# Polar metabolites in the 2 cm root segment of the Arabidopsis thaliana sweet11;12 double mutant

SWEET11 and SWEET12 are sucrose uniporters that move sucrose out of cells, notably during phloem loading. Plants lacking both were grown for three weeks on ArtSoil, and root segments nearest the tip were profiled for polar metabolites by GC-MS after derivatization.

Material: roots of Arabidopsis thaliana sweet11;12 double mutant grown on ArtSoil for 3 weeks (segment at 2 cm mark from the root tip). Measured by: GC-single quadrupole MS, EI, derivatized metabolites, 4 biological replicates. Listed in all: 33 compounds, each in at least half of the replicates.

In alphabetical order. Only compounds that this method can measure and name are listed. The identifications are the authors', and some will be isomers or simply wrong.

- Alanine
- Asparagine
- Aspartic acid
- Citric acid or Isocitric acid
- Fructose
- Fumaric acid
- GABA
- Gluconic acid
- Glucose
- Glutamic acid
- Glutamine
- Glyceric acid
- Glycerol
- Glycine
- Hexose phosphate
- Isoleucine
- Leucine
- Lysine
- Malic acid
- Mannitol
- Methionine
- myo-Inositol
- Phenylalanine
- Proline
- Pyroglutamic acid
- Pyruvic acid
- Raffinose  found in 2 of 4
- Serine
- Sorbitol
- Succinic acid
- Sucrose
- Threonine
- Valine

Mannitol and sorbitol are not typical Arabidopsis metabolites, and some of their signal may come from microbes on the soil-grown roots.